Title: BRISC and BRCA1-A complex member 2 (babam2), Danio rerio

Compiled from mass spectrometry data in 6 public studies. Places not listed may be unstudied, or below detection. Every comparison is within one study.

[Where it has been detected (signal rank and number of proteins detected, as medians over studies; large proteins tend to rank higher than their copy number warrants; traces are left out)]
retina; rank 810 of 1300 (1 study)
sperm; rank 2200 of 4700 (1 study)
larval trunk; rank 3500 of 5700 (1 study)
PAC2 cells; rank 3800 of 6400 (1 study)
liver; rank 3500 of 5200 (1 study)
larva; rank 4200 of 6000 (1 study)